## Bap170 Brahma associated protein 170kD in Drosophila melanogaster

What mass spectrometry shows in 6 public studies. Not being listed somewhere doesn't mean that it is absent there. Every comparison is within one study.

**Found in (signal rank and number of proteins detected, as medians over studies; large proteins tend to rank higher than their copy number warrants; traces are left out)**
  S2R+ cells  no. 1500 of 4200 (1 study)
  testis  no. 3900 of 5700 (1 study)

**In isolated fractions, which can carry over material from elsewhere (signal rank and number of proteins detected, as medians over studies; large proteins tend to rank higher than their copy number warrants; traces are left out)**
  embryo, nuclear matrix  no. 120 of 1300 (1 study)
  embryo, nucleus  no. 660 of 3600 (1 study)
  Kc167 cells, nucleus  no. 720 of 3600 (1 study)

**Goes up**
  salm knockdown vs wild type — indirect flight muscles of adult Drosophila melanogaster — 2.8-fold (n=2)